== P49174 – Beta-fructofuranosidase, cell wall isozyme, Zea mays ==

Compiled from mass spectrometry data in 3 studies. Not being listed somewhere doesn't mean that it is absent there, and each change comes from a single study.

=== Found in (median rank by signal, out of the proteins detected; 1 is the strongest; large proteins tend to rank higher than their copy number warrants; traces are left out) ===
  callus: #600 of 1400 (1 study)
  root: #1300 of 3700 (2 studies, 490 to 2000)

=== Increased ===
  callus induced from immature embryo (one month) vs immature embryo [callus induced in culture from immature zygotic embryos of maize Tuxpeño VS-535 vs immature zygotic embryos of maize Tuxpeño VS-535]: quantified only in Callus from immature (n=3)
  callus induced from mature embryo (one month) vs mature embryo [callus induced in culture from mature zygotic embryos of maize Tuxpeño VS-535 vs mature zygotic embryos of maize Tuxpeño VS-535]: quantified only in Callus from mature (n=3)
  drought (40% field capacity) vs ambient moisture (80% field capacity), both with autoclaved inoculum [roots of greenhouse-grown maize plants inoculated with Andropogon virginicus soil rhizobiota]: 2.7× (n=3)